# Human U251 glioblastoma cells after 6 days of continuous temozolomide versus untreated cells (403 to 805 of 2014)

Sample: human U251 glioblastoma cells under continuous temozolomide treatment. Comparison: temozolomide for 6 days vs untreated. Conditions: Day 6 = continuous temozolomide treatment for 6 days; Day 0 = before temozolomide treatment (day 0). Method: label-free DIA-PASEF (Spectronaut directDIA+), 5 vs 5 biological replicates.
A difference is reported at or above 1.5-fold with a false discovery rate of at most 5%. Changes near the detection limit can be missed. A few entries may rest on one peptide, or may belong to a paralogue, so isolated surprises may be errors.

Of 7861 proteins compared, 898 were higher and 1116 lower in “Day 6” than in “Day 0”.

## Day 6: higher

| symbol | description | factor |
| --- | --- | --- |
| CHKA | Choline kinase alpha | 2.3-fold |
| EIF1AD | Probable RNA-binding protein EIF1AD | 2.3-fold |
| HINT2 | Adenosine 5'-monophosphoramidase HINT2 | 2.3-fold |
| RAP2A | Ras-related protein Rap-2a | 2.3-fold |
| RMDN2 | Regulator of microtubule dynamics protein 2 | 2.3-fold |
| ITPKB | Inositol-trisphosphate 3-kinase B | 2.3-fold |
| MRM2 | rRNA methyltransferase 2, mitochondrial | 2.3-fold |
| IRF3 | Interferon regulatory factor 3 | 2.3-fold |
| HSCB | Iron-sulfur cluster co-chaperone protein HscB | 2.3-fold |
| ATP2B3 | Plasma membrane calcium-transporting ATPase 3 | 2.3-fold |
| BTD | Biotinidase | 2.3-fold |
| PLEKHF1 | Pleckstrin homology domain-containing family F member 1 | 2.2-fold |
| TTC7B | Tetratricopeptide repeat protein 7B | 2.2-fold |
| DERL2 | Derlin-2 | 2.2-fold |
| GDAP1 | Ganglioside-induced differentiation-associated protein 1 | 2.2-fold |
| CD82 | CD82 antigen | 2.2-fold |
| KCNC3 | Voltage-gated potassium channel KCNC3 | 2.2-fold |
| MTX3 | Metaxin-3 | 2.2-fold |
| THEM4 | Acyl-coenzyme A thioesterase THEM4 | 2.2-fold |
| CKS1B | Cyclin-dependent kinases regulatory subunit 1 | 2.2-fold |
| CHPF | Chondroitin sulfate synthase 2 | 2.2-fold |
| SLC27A3 | Long-chain fatty acid transport protein 3 | 2.2-fold |
| IFIH1 | Interferon-induced helicase C domain-containing protein 1 | 2.2-fold |
| TOP2A | DNA topoisomerase 2-alpha | 2.2-fold |
| NDUFA1 | NADH dehydrogenase [ubiquinone] 1 alpha subcomplex subunit 1 | 2.2-fold |
| TXNDC12 | Thioredoxin domain-containing protein 12 | 2.2-fold |
| SDSL | Serine dehydratase-like | 2.2-fold |
| ARL4C | ADP-ribosylation factor-like protein 4C | 2.2-fold |
| ITGA7 | Integrin alpha-7 | 2.2-fold |
| PVR | Poliovirus receptor | 2.2-fold |
| S100A13 | Protein S100-A13 | 2.2-fold |
| AK3 | GTP:AMP phosphotransferase AK3, mitochondrial | 2.2-fold |
| IFIT3 | Interferon-induced protein with tetratricopeptide repeats 3 | 2.2-fold |
| OSGEPL1 | tRNA N6-adenosine threonylcarbamoyltransferase, mitochondrial | 2.2-fold |
| RAB6B | Ras-related protein Rab-6B | 2.2-fold |
| PALM2AKAP2 | PALM2-AKAP2 fusion protein | 2.2-fold |
| RNF8 | E3 ubiquitin-protein ligase RNF8 | 2.2-fold |
| SNRNP35 | U11/U12 small nuclear ribonucleoprotein 35 kDa protein | 2.2-fold |
| TICAM1 | TIR domain-containing adapter molecule 1 | 2.2-fold |
| CHCHD7 | Coiled-coil-helix-coiled-coil-helix domain-containing protein 7 | 2.2-fold |
| FDX1 | Adrenodoxin, mitochondrial | 2.2-fold |
| SLC25A44 | Solute carrier family 25 member 44 | 2.2-fold |
| HIKESHI | Protein Hikeshi | 2.2-fold |
| BORA | Protein aurora borealis | 2.2-fold |
| SLC25A19 | Mitochondrial thiamine pyrophosphate carrier | 2.2-fold |
| TPP1 | Tripeptidyl-peptidase 1 | 2.2-fold |
| AURKA | Aurora kinase A | 2.2-fold |
| CLGN | Calmegin | 2.2-fold |
| TP53 | Cellular tumor antigen p53 | 2.1-fold |
| CDR2L | Cerebellar degeneration-related protein 2-like | 2.1-fold |
| KIF1A | Kinesin-like protein KIF1A | 2.1-fold |
| MGME1 | Mitochondrial genome maintenance exonuclease 1 | 2.1-fold |
| LRP1 | Prolow-density lipoprotein receptor-related protein 1 | 2.1-fold |
| DGLUCY | D-glutamate cyclase, mitochondrial | 2.1-fold |
| RAB2B | Ras-related protein Rab-2B | 2.1-fold |
| SUPT4H1 | Transcription elongation factor SPT4 | 2.1-fold |
| LGALS3 | Galectin-3 | 2.1-fold |
| IFIT1 | Antiviral innate immune response effector IFIT1 | 2.1-fold |
| TRPM7 | Transient receptor potential cation channel subfamily M member 7 | 2.1-fold |
| ENGASE | Cytosolic endo-beta-N-acetylglucosaminidase | 2.1-fold |
| BARD1 | BRCA1-associated RING domain protein 1 | 2.1-fold |
| NOVA2 | RNA-binding protein Nova-2 | 2.1-fold |
| GSN | Gelsolin | 2.1-fold |
| SP110 | Sp110 nuclear body protein | 2.1-fold |
| LTBP1 | Latent-transforming growth factor beta-binding protein 1 | 2.1-fold |
| RGS19 | Regulator of G-protein signaling 19 | 2.1-fold |
| PAPSS2 | Bifunctional 3'-phosphoadenosine 5'-phosphosulfate synthase 2 | 2.1-fold |
| DEPDC1 | DEP domain-containing protein 1A | 2.1-fold |
| CDH11 | Cadherin-11 | 2.1-fold |
| UBOX5 | RING finger protein 37 | 2.1-fold |
| DCAF5 | DDB1- and CUL4-associated factor 5 | 2.1-fold |
| BRSK2 | Serine/threonine-protein kinase BRSK2 | 2.1-fold |
| PUSL1 | tRNA pseudouridine synthase-like 1 | 2.1-fold |
| KHDRBS3 | KH domain-containing, RNA-binding, signal transduction-associated protein 3 | 2.1-fold |
| BNC2 | Zinc finger protein basonuclin-2 | 2.1-fold |
| TPCN1 | Two pore channel protein 1 | 2.1-fold |
| SLC39A1 | Zinc transporter ZIP1 | 2.1-fold |
| ACTN2 | Alpha-actinin-2 | 2.1-fold |
| AMOTL1 | Angiomotin-like protein 1 | 2.1-fold |
| TDRD7 | Tudor domain-containing protein 7 | 2.1-fold |
| TNFSF4 | Tumor necrosis factor ligand superfamily member 4 | 2.1-fold |
| CES2 | Cocaine esterase | 2.1-fold |
| ABCA2 | ATP-binding cassette sub-family A member 2 | 2.1-fold |
| NDFIP2 | NEDD4 family-interacting protein 2 | 2.1-fold |
| CEP170B | Centrosomal protein of 170 kDa protein B | 2.1-fold |
| SLC25A17 | Peroxisomal membrane protein PMP34 | 2.1-fold |
| UQCC1 | Ubiquinol-cytochrome c reductase complex assembly factor 1 | 2.1-fold |
| PNPO | Pyridoxine-5'-phosphate oxidase | 2.1-fold |
| IRS2 | Insulin receptor substrate 2 | 2.1-fold |
| BLOC1S2 | Biogenesis of lysosome-related organelles complex 1 subunit 2 | 2.1-fold |
| RAD54L | DNA repair and recombination protein RAD54-like | 2-fold |
| ZBTB4 | Zinc finger and BTB domain-containing protein 4 | 2-fold |
| MYBL2 | Myb-related protein B | 2-fold |
| TBCEL | Tubulin-specific chaperone cofactor E-like protein | 2-fold |
| SKA1 | SKA complex subunit 1 | 2-fold |
| ELF1 | ETS-related transcription factor Elf-1 | 2-fold |
| CYSTM1 | Cysteine-rich and transmembrane domain-containing protein 1 | 2-fold |
| MFF | Mitochondrial fission factor | 2-fold |
| C1orf52 | UPF0690 protein C1orf52 | 2-fold |
| PRKAG2 | 5'-AMP-activated protein kinase subunit gamma-2 | 2-fold |
| SOD2 | Superoxide dismutase [Mn], mitochondrial | 2-fold |
| SEPTIN3 | Neuronal-specific septin-3 | 2-fold |
| IFFO2 | Intermediate filament family orphan 2 | 2-fold |
| MCU | Calcium uniporter protein, mitochondrial | 2-fold |
| SLC25A43 | Solute carrier family 25 member 43 | 2-fold |
| ZWINT | Outer kinetochore KNL1 complex subunit ZWINT | 2-fold |
| PTS | 6-pyruvoyl tetrahydrobiopterin synthase | 2-fold |
| ETV3 | ETS translocation variant 3 | 2-fold |
| PLEKHO2 | Pleckstrin homology domain-containing family O member 2 | 2-fold |
| EHD2 | EH domain-containing protein 2 | 2-fold |
| SLF2 | SMC5-SMC6 complex localization factor protein 2 | 2-fold |
| MPC2 | Mitochondrial pyruvate carrier 2 | 2-fold |
| SLC12A9 | Solute carrier family 12 member 9 | 2-fold |
| UQCRB | Cytochrome b-c1 complex subunit 7 | 2-fold |
| TXN2 | Thioredoxin, mitochondrial | 2-fold |
| SMAP2 | Stromal membrane-associated protein 2 | 2-fold |
| LRRC57 | Leucine-rich repeat-containing protein 57 | 2-fold |
| GDPGP1 | GDP-D-glucose phosphorylase 1 | 2-fold |
| C1QBP | Complement component 1 Q subcomponent-binding protein, mitochondrial | 2-fold |
| TOP1MT | DNA topoisomerase I, mitochondrial | 2-fold |
| NEDD4 | E3 ubiquitin-protein ligase NEDD4 | 2-fold |
| MYL1/MYL3 | Myosin light chain 1/3, skeletal muscle isoform | 2-fold |
| BRCA2 | Breast cancer type 2 susceptibility protein | 2-fold |
| C6orf120 | UPF0669 protein C6orf120 | 2-fold |
| TACC3 | Transforming acidic coiled-coil-containing protein 3 | 2-fold |
| WARS1 | Tryptophan--tRNA ligase, cytoplasmic | 2-fold |
| HDGFL3 | Hepatoma-derived growth factor-related protein 3 | 2-fold |
| ACSF2 | Medium-chain acyl-CoA ligase ACSF2, mitochondrial | 2-fold |
| BORCS5 | BLOC-1-related complex subunit 5 | 2-fold |
| C6orf47 | Uncharacterized protein C6orf47 | 2-fold |
| OSER1 | Oxidative stress-responsive serine-rich protein 1 | 2-fold |
| TPX2 | Targeting protein for Xklp2 | 2-fold |
| SCARB2 | Lysosome membrane protein 2 | 2-fold |
| MFSD14B | Hippocampus abundant transcript-like protein 1 | 2-fold |
| GBA1 | Lysosomal acid glucosylceramidase | 2-fold |
| MT-CO2 | Cytochrome c oxidase subunit 2 | 2-fold |
| HLA-C | HLA class I histocompatibility antigen, C alpha chain | 2-fold |
| SLC2A4RG | SLC2A4 regulator | 2-fold |
| BAD | Bcl2-associated agonist of cell death | 2-fold |
| ZFYVE19 | Abscission/NoCut checkpoint regulator | 2-fold |
| PI4K2A | Phosphatidylinositol 4-kinase type 2-alpha | 2-fold |
| MON1B | Vacuolar fusion protein MON1 homolog B | 2-fold |
| USP11 | Ubiquitin carboxyl-terminal hydrolase 11 | 2-fold |
| CA13 | Carbonic anhydrase 13 | 1.9-fold |
| AMD1 | S-adenosylmethionine decarboxylase proenzyme | 1.9-fold |
| DGKA | Diacylglycerol kinase alpha | 1.9-fold |
| S100A11 | Protein S100-A11 | 1.9-fold |
| MEAF6 | Chromatin modification-related protein MEAF6 | 1.9-fold |
| ANLN | Anillin | 1.9-fold |
| SDF2 | Stromal cell-derived factor 2 | 1.9-fold |
| PPP2R3C | Serine/threonine-protein phosphatase 2A regulatory subunit B'' subunit gamma | 1.9-fold |
| HJURP | Holliday junction recognition protein | 1.9-fold |
| SPICE1 | Spindle and centriole-associated protein 1 | 1.9-fold |
| GALNT4 | Polypeptide N-acetylgalactosaminyltransferase 4 | 1.9-fold |
| FLOT1 | Flotillin-1 | 1.9-fold |
| JAGN1 | Protein jagunal homolog 1 | 1.9-fold |
| TMEM243 | Transmembrane protein 243 | 1.9-fold |
| ACBD5 | Acyl-CoA-binding domain-containing protein 5 | 1.9-fold |
| SLC39A14 | Metal cation symporter ZIP14 | 1.9-fold |
| PDCD6 | Programmed cell death protein 6 | 1.9-fold |
| VAMP3 | Vesicle-associated membrane protein 3 | 1.9-fold |
| CCDC9B | Coiled-coil domain-containing protein 9B | 1.9-fold |
| SPIN2A/SPIN2B | Spindlin-2A | 1.9-fold |
| UBN1 | Ubinuclein-1 | 1.9-fold |
| TRMU | Mitochondrial tRNA-specific 2-thiouridylase 1 | 1.9-fold |
| GUSB | Beta-glucuronidase | 1.9-fold |
| TMEM109 | Voltage-gated monoatomic cation channel TMEM109 | 1.9-fold |
| IGFBP7 | Insulin-like growth factor-binding protein 7 | 1.9-fold |
| BTN3A3 | Butyrophilin subfamily 3 member A3 | 1.9-fold |
| NIP7 | 60S ribosome subunit biogenesis protein NIP7 homolog | 1.9-fold |
| N4BP2L2 | NEDD4-binding protein 2-like 2 | 1.9-fold |
| POLG2 | DNA polymerase subunit gamma-2 | 1.9-fold |
| NEXN | Nexilin | 1.9-fold |
| SHROOM2 | Protein Shroom2 | 1.9-fold |
| CHN1 | N-chimaerin | 1.9-fold |
| RPA2 | Replication protein A 32 kDa subunit | 1.9-fold |
| NDUFAF2 | NADH dehydrogenase [ubiquinone] 1 alpha subcomplex assembly factor 2 | 1.9-fold |
| EPG5 | Ectopic P granules protein 5 homolog | 1.9-fold |
| PGRMC2 | Membrane-associated progesterone receptor component 2 | 1.9-fold |
| HAX1 | HCLS1-associated protein X-1 | 1.9-fold |
| PHF1 | PHD finger protein 1 | 1.9-fold |
| TRIOBP | TRIO and F-actin-binding protein | 1.9-fold |
| DHRSX | Polyprenol dehydrogenase | 1.9-fold |
| CCDC51 | Mitochondrial potassium channel | 1.9-fold |
| KLHL21 | Kelch-like protein 21 | 1.9-fold |
| ABCD1 | ATP-binding cassette sub-family D member 1 | 1.9-fold |
| ETV6 | Transcription factor ETV6 | 1.9-fold |
| STK38 | Serine/threonine-protein kinase 38 | 1.9-fold |
| PEA15 | Astrocytic phosphoprotein PEA-15 | 1.9-fold |
| CRABP2 | Cellular retinoic acid-binding protein 2 | 1.9-fold |
| RGS14 | Regulator of G-protein signaling 14 | 1.9-fold |
| SYTL4 | Synaptotagmin-like protein 4 | 1.9-fold |
| YY1AP1 | YY1-associated protein 1 | 1.9-fold |
| DYNC1I1 | Cytoplasmic dynein 1 intermediate chain 1 | 1.9-fold |
| MAGOH/MAGOHB | Protein mago nashi homolog | 1.9-fold |
| EDIL3 | EGF-like repeat and discoidin I-like domain-containing protein 3 | 1.9-fold |
| SDCBP | Syntenin-1 | 1.9-fold |
| TFCP2 | Alpha-globin transcription factor CP2 | 1.9-fold |
| ARPC5L | Actin-related protein 2/3 complex subunit 5-like protein | 1.9-fold |
| CD63 | CD63 antigen | 1.9-fold |
| DHX34 | Probable ATP-dependent RNA helicase DHX34 | 1.9-fold |
| TIMM10 | Mitochondrial import inner membrane translocase subunit Tim10 | 1.9-fold |

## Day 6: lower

| gene name | name | factor |
| --- | --- | --- |
| GNG12 | Guanine nucleotide-binding protein G(I)/G(S)/G(O) subunit gamma-12 | 2.9-fold |
| GNPAT | Dihydroxyacetone phosphate acyltransferase | 2.9-fold |
| PIK3CA | Phosphatidylinositol 4,5-bisphosphate 3-kinase catalytic subunit alpha isoform | 2.9-fold |
| AADAT | Kynurenine/alpha-aminoadipate aminotransferase, mitochondrial | 2.9-fold |
| DMAC2L | ATP synthase subunit s, mitochondrial | 2.8-fold |
| NRF1 | Nuclear respiratory factor 1 | 2.8-fold |
| POLR1D | DNA-directed RNA polymerases I and III subunit RPAC2 | 2.8-fold |
| SCN4B | Sodium channel regulatory subunit beta-4 | 2.8-fold |
| CHIC2 | Cysteine-rich hydrophobic domain-containing protein 2 | 2.8-fold |
| SLCO3A1 | Solute carrier organic anion transporter family member 3A1 | 2.8-fold |
| LRIG1 | Leucine-rich repeats and immunoglobulin-like domains protein 1 | 2.8-fold |
| REXO2 | Oligoribonuclease, mitochondrial | 2.8-fold |
| GFAP | Glial fibrillary acidic protein | 2.8-fold |
| CYB5R4 | Cytochrome b5 reductase 4 | 2.8-fold |
| ARV1 | Protein ARV1 | 2.8-fold |
| LMO4 | LIM domain transcription factor LMO4 | 2.8-fold |
| RNH1 | Ribonuclease inhibitor | 2.8-fold |
| RHOA | Transforming protein RhoA | 2.8-fold |
| GJA1 | Gap junction alpha-1 protein | 2.8-fold |
| SSNA1 | Microtubule nucleation factor SSNA1 | 2.8-fold |
| SAAL1 | Protein SAAL1 | 2.7-fold |
| MEX3C | RNA-binding E3 ubiquitin-protein ligase MEX3C | 2.7-fold |
| ZNF620 | Zinc finger protein 620 | 2.7-fold |
| CFAP20 | Cilia- and flagella-associated protein 20 | 2.7-fold |
| CYP4F2 | Cytochrome P450 4F2 | 2.7-fold |
| TIMM8B | Mitochondrial import inner membrane translocase subunit Tim8 B | 2.7-fold |
| COX17 | Cytochrome c oxidase copper chaperone | 2.7-fold |
| CNBP | CCHC-type zinc finger nucleic acid binding protein | 2.7-fold |
| GLIPR1 | Glioma pathogenesis-related protein 1 | 2.7-fold |
| H1-3 | Histone H1.3 | 2.7-fold |
| TMA16 | Translation machinery-associated protein 16 | 2.7-fold |
| SPTBN4 | Spectrin beta chain, non-erythrocytic 4 | 2.7-fold |
| SKP2 | S-phase kinase-associated protein 2 | 2.7-fold |
| UPRT | Uracil phosphoribosyltransferase homolog | 2.7-fold |
| CAPS | Calcyphosin | 2.7-fold |
| CHRAC1 | Chromatin accessibility complex protein 1 | 2.7-fold |
| CDKN1B | Cyclin-dependent kinase inhibitor 1B | 2.7-fold |
| VPS26C | Vacuolar protein sorting-associated protein 26C | 2.7-fold |
| DYNLL1 | Dynein light chain 1, cytoplasmic | 2.7-fold |
| ZBTB9 | Zinc finger and BTB domain-containing protein 9 | 2.7-fold |
| PCBP1 | Poly(rC)-binding protein 1 | 2.7-fold |
| CYBC1 | Cytochrome b-245 chaperone 1 | 2.7-fold |
| COMMD6 | COMM domain-containing protein 6 | 2.6-fold |
| IFFO1 | Non-homologous end joining factor IFFO1 | 2.6-fold |
| CCDC92 | Coiled-coil domain-containing protein 92 | 2.6-fold |
| TMCO1 | Calcium load-activated calcium channel | 2.6-fold |
| LIMS1 | LIM and senescent cell antigen-like-containing domain protein 1 | 2.6-fold |
| LRRC41 | Leucine-rich repeat-containing protein 41 | 2.6-fold |
| MPG | DNA-3-methyladenine glycosylase | 2.6-fold |
| STXBP4 | Syntaxin-binding protein 4 | 2.6-fold |
| ZNF770 | Zinc finger protein 770 | 2.6-fold |
| SOX9 | Transcription factor SOX-9 | 2.6-fold |
| TSR2 | Pre-rRNA-processing protein TSR2 homolog | 2.6-fold |
| TATDN3 | Deoxyribonuclease TATDN3 | 2.6-fold |
| TTC39B | Tetratricopeptide repeat protein 39B | 2.6-fold |
| FAU | Ubiquitin-like FUBI-ribosomal protein eS30 fusion protein | 2.6-fold |
| POTEF | POTE ankyrin domain family member F | 2.6-fold |
| MAP2K6 | Dual specificity mitogen-activated protein kinase kinase 6 | 2.6-fold |
| HTRA1 | Serine protease HTRA1 | 2.6-fold |
| BTBD2 | BTB/POZ domain-containing protein 2 | 2.6-fold |
| TIMM10B | Mitochondrial import inner membrane translocase subunit Tim10 B | 2.6-fold |
| EMG1 | Ribosomal RNA small subunit methyltransferase NEP1 | 2.6-fold |
| HDAC3 | Histone deacetylase 3 | 2.6-fold |
| SEMA4D | Semaphorin-4D | 2.6-fold |
| RGP1 | RAB6A-GEF complex partner protein 2 | 2.6-fold |
| SLC5A3 | Sodium/myo-inositol cotransporter | 2.5-fold |
| LDB1 | LIM domain-binding protein 1 | 2.5-fold |
| ID1 | DNA-binding protein inhibitor ID-1 | 2.5-fold |
| ABITRAM | Protein Abitram | 2.5-fold |
| OVCA2 | Esterase OVCA2 | 2.5-fold |
| KCTD17 | BTB/POZ domain-containing protein KCTD17 | 2.5-fold |
| DOCK10 | Dedicator of cytokinesis protein 10 | 2.5-fold |
| PRPF40B | Pre-mRNA-processing factor 40 homolog B | 2.5-fold |
| NID1 | Nidogen-1 | 2.5-fold |
| FHL1 | Four and a half LIM domains protein 1 | 2.5-fold |
| CDC20 | Cell division cycle protein 20 homolog | 2.5-fold |
| MYORG | Myogenesis-regulating glycosidase | 2.5-fold |
| TRIAP1 | TP53-regulated inhibitor of apoptosis 1 | 2.5-fold |
| STAT3 | Signal transducer and activator of transcription 3 | 2.5-fold |
| GRN | Progranulin | 2.5-fold |
| COQ8B | Atypical kinase COQ8B, mitochondrial | 2.5-fold |
| GPN3 | GPN-loop GTPase 3 | 2.5-fold |
| TDP1 | Tyrosyl-DNA phosphodiesterase 1 | 2.5-fold |
| YIPF4 | Protein YIPF4 | 2.5-fold |
| COIL | Coilin | 2.5-fold |
| ERCC2 | General transcription and DNA repair factor IIH helicase subunit XPD | 2.5-fold |
| RNF10 | E3 ubiquitin-protein ligase RNF10 | 2.4-fold |
| RPL12 | Large ribosomal subunit protein uL11 | 2.4-fold |
| NUDT3 | Diphosphoinositol polyphosphate phosphohydrolase 1 | 2.4-fold |
| PIGX | GPI alpha-1,4-mannosyltransferase I, stabilizing subunit | 2.4-fold |
| MKNK2 | MAP kinase-interacting serine/threonine-protein kinase 2 | 2.4-fold |
| KCTD5 | BTB/POZ domain-containing protein KCTD5 | 2.4-fold |
| ATG12 | Ubiquitin-like protein ATG12 | 2.4-fold |
| NUBP1 | Cytosolic Fe-S cluster assembly factor NUBP1 | 2.4-fold |
| TGFB2 | Transforming growth factor beta-2 proprotein | 2.4-fold |
| HSP90AA5P | Putative heat shock protein HSP 90-alpha A5 | 2.4-fold |
| MAGEA2/MAGEA6 | Melanoma-associated antigen 2 | 2.4-fold |
| RAPGEF1 | Rap guanine nucleotide exchange factor 1 | 2.4-fold |
| ERCC1 | DNA excision repair protein ERCC-1 | 2.4-fold |
| RXRB | Retinoic acid receptor RXR-beta | 2.4-fold |
| PRKD3 | Serine/threonine-protein kinase D3 | 2.4-fold |
| ITFG1 | T-cell immunomodulatory protein | 2.4-fold |
| GNAI3 | Guanine nucleotide-binding protein G(i) subunit alpha-3 | 2.4-fold |
| DCUN1D4 | DCN1-like protein 4 | 2.4-fold |
| COMMD4 | COMM domain-containing protein 4 | 2.4-fold |
| CDK2AP1 | Cyclin-dependent kinase 2-associated protein 1 | 2.4-fold |
| PTGES3 | Prostaglandin E synthase 3 | 2.4-fold |
| BET1L | BET1-like protein | 2.4-fold |
| DCUN1D1 | DCN1-like protein 1 | 2.4-fold |
| ZNF280D | Zinc finger protein 280D | 2.4-fold |
| H2AZ1/H2AZ2 | Histone H2A.Z | 2.4-fold |
| DIMT1 | Dimethyladenosine transferase | 2.4-fold |
| DPM3 | Dolichol-phosphate mannosyltransferase subunit 3 | 2.4-fold |
| MED20 | Mediator of RNA polymerase II transcription subunit 20 | 2.4-fold |
| PHLDA1 | Pleckstrin homology-like domain family A member 1 | 2.4-fold |
| LEPROT | Leptin receptor gene-related protein | 2.4-fold |
| ATP5ME | ATP synthase F(0) complex subunit e, mitochondrial | 2.4-fold |
| BBS7 | BBSome complex member BBS7 | 2.4-fold |
| CDKN2AIPNL | CDKN2AIP N-terminal-like protein | 2.4-fold |
| MTSS2 | Protein MTSS 2 | 2.4-fold |
| ARG2 | Arginase-2, mitochondrial | 2.4-fold |
| U2AF1 | Splicing factor U2AF 35 kDa subunit | 2.4-fold |
| TSPYL1 | Testis-specific Y-encoded-like protein 1 | 2.4-fold |
| ITGB6 | Integrin beta-6 | 2.3-fold |
| TEX30 | Testis-expressed protein 30 | 2.3-fold |
| SEMA3C | Semaphorin-3C | 2.3-fold |
| CXADR | Coxsackievirus and adenovirus receptor | 2.3-fold |
| ATAD2 | ATPase family AAA domain-containing protein 2 | 2.3-fold |
| RCHY1 | RING finger and CHY zinc finger domain-containing protein 1 | 2.3-fold |
| E4F1 | Transcription factor E4F1 | 2.3-fold |
| KEAP1 | Kelch-like ECH-associated protein 1 | 2.3-fold |
| SPATA16 | Spermatogenesis-associated protein 16 | 2.3-fold |
| ZFAND5 | AN1-type zinc finger protein 5 | 2.3-fold |
| CXorf38 | Uncharacterized protein CXorf38 | 2.3-fold |
| CIBAR1 | CBY1-interacting BAR domain-containing protein 1 | 2.3-fold |
| TM9SF1 | Transmembrane 9 superfamily member 1 | 2.3-fold |
| MIS18A | Protein Mis18-alpha | 2.3-fold |
| TRAPPC5 | Trafficking protein particle complex subunit 5 | 2.3-fold |
| COX7A2 | Cytochrome c oxidase subunit 7A2, mitochondrial | 2.3-fold |
| ITGB8 | Integrin beta-8 | 2.3-fold |
| TRAM2 | Translocating chain-associated membrane protein 2 | 2.3-fold |
| TLCD3A | TLC domain-containing protein 3A | 2.3-fold |
| LDLR | Low-density lipoprotein receptor | 2.3-fold |
| TMEM62 | Transmembrane protein 62 | 2.3-fold |
| NFKBIE | NF-kappa-B inhibitor epsilon | 2.3-fold |
| RNF14 | E3 ubiquitin-protein ligase RNF14 | 2.3-fold |
| ELOC | Elongin-C | 2.3-fold |
| RPL38 | Large ribosomal subunit protein eL38 | 2.3-fold |
| NTHL1 | Endonuclease III-like protein 1 | 2.3-fold |
| ELP3 | Elongator complex protein 3 | 2.3-fold |
| LGALSL | Galectin-related protein | 2.3-fold |
| PWP2 | Periodic tryptophan protein 2 homolog | 2.3-fold |
| SARM1 | NAD(+) hydrolase SARM1 | 2.3-fold |
| CRIP2 | Cysteine-rich protein 2 | 2.3-fold |
| RBMXL1 | RNA binding motif protein, X-linked-like-1 | 2.3-fold |
| CTH | Cystathionine gamma-lyase | 2.3-fold |
| PIGU | GPI-anchor transamidase component PIGU | 2.3-fold |
| RAB43 | Ras-related protein Rab-43 | 2.3-fold |
| E2F3 | Transcription factor E2F3 | 2.3-fold |
| TM7SF3 | Transmembrane 7 superfamily member 3 | 2.2-fold |
| NUDT8 | Mitochondrial coenzyme A diphosphatase NUDT8 | 2.2-fold |
| MFSD10 | Major facilitator superfamily domain-containing protein 10 | 2.2-fold |
| CCDC91 | Coiled-coil domain-containing protein 91 | 2.2-fold |
| MSRB2 | Methionine-R-sulfoxide reductase B2, mitochondrial | 2.2-fold |
| LIMCH1 | LIM and calponin homology domains-containing protein 1 | 2.2-fold |
| DAD1 | Dolichyl-diphosphooligosaccharide--protein glycosyltransferase subunit DAD1 | 2.2-fold |
| ISCU | Iron-sulfur cluster assembly enzyme ISCU | 2.2-fold |
| TBPL1 | TATA box-binding protein-like 1 | 2.2-fold |
| POMP | Proteasome maturation protein | 2.2-fold |
| CNTNAP2 | Contactin-associated protein-like 2 | 2.2-fold |
| SRP19 | Signal recognition particle 19 kDa protein | 2.2-fold |
| TLE3 | Transducin-like enhancer protein 3 | 2.2-fold |
| CARHSP1 | Calcium-regulated heat-stable protein 1 | 2.2-fold |
| TCP11L1 | T-complex protein 11-like protein 1 | 2.2-fold |
| CACUL1 | CDK2-associated and cullin domain-containing protein 1 | 2.2-fold |
| HSF2 | Heat shock factor protein 2 | 2.2-fold |
| PRMT7 | Protein arginine N-methyltransferase 7 | 2.2-fold |
| PTP4A1 | Protein tyrosine phosphatase type IVA 1 | 2.2-fold |
| FREM2 | FRAS1-related extracellular matrix protein 2 | 2.2-fold |
| SURF6 | Surfeit locus protein 6 | 2.2-fold |
| TOGARAM2 | TOG array regulator of axonemal microtubules protein 2 | 2.2-fold |
| RPS6KA5 | Ribosomal protein S6 kinase alpha-5 | 2.2-fold |
| MPHOSPH8 | M-phase phosphoprotein 8 | 2.2-fold |
| EMC9 | ER membrane protein complex subunit 9 | 2.2-fold |
| ALDOC | Fructose-bisphosphate aldolase C | 2.2-fold |
| RBMS1 | RNA-binding motif, single-stranded-interacting protein 1 | 2.2-fold |
| STMN1 | Stathmin | 2.2-fold |
| DHX40 | Probable ATP-dependent RNA helicase DHX40 | 2.2-fold |
| FPGT | Fucose-1-phosphate guanylyltransferase | 2.2-fold |
| PAK3 | Serine/threonine-protein kinase PAK 3 | 2.2-fold |
| FUCA2 | Plasma alpha-L-fucosidase | 2.2-fold |
| PRNP | Major prion protein | 2.2-fold |
| CENPN | Centromere protein N | 2.2-fold |
| TMED2 | Transmembrane emp24 domain-containing protein 2 | 2.2-fold |
| CRYBG1 | Beta/gamma crystallin domain-containing protein 1 | 2.2-fold |
| PHF5A | PHD finger-like domain-containing protein 5A | 2.2-fold |
| FANCD2 | Fanconi anemia group D2 protein | 2.1-fold |
| TMEM184C | Transmembrane protein 184C | 2.1-fold |
| NSMCE2 | E3 SUMO-protein ligase NSE2 | 2.1-fold |
| RHOB | Rho-related GTP-binding protein RhoB | 2.1-fold |
| PDGFRA | Platelet-derived growth factor receptor alpha | 2.1-fold |